## alcohol dehydrogenase (ADH1) in Candida albicans

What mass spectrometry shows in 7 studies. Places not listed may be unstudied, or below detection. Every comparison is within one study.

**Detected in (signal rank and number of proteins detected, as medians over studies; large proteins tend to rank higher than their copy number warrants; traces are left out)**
- cultured cells; rank 6 of 3400 (4 studies, 1 to 59)
- bone marrow-derived macrophages (Mus musculus with Candida albicans); rank 18 of 9300 (1 study)

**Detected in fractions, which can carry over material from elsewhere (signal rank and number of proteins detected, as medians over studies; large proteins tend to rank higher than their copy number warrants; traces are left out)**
- cultured cells, mitochondria; rank 88 of 2000 (1 study)
- biofilm, extracellular vesicles; rank 57 of 400 (1 study)

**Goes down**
- Lee medium vs YNB minimal medium, in Candida albicans SC5314 cells: 3.9× (n=4)